# lamc1, Laminin subunit gamma-1, Danio rerio

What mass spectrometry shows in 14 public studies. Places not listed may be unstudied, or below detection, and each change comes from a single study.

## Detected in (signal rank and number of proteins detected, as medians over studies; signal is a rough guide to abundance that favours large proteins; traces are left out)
- gastrointestinal tract: rank 110 of 1700 (1 study)
- ventricle: rank 300 of 5000 (1 study)
- atrium: rank 480 of 5300 (1 study)
- brain: rank 250 of 800 (1 study)
- larva: rank 340 of 1300 (3 studies, 240 to 470)
- larval trunk: rank 730 of 5700 (1 study)
- heart ventricle: rank 220 of 440 (1 study)
- heart: rank 370 of 1200 (1 study)
- testis: rank 550 of 1100 (1 study)
- embryo: rank 1700 of 7700 (1 study)
- retina: rank 850 of 1300 (1 study)
- eye: rank 1300 of 2700 (1 study)

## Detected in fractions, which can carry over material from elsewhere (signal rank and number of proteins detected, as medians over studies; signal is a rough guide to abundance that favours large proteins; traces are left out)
- heart ventricle, decellularized extracellular matrix: rank 73 of 360 (1 study)
- heart ventricle, half-decellularized extracellular matrix: rank 90 of 370 (1 study)

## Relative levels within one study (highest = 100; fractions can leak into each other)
- fractions of heart ventricle: decellularized extracellular matrix 100, half-decellularized extracellular matrix 63, whole 19

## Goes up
- zebrafish PAC2 embryonic cell line cultured cells; day 18 (early stationary phase) vs day 7 (mid-exponential phase): 1.5× (n=3)

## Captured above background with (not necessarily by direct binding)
- ventricles of adult zebrafish hearts; fully decellularized vs native whole ventricles: 5× (n=3)
- ventricles of adult zebrafish hearts; half-decellularized vs native whole ventricles: 3.4× (n=3)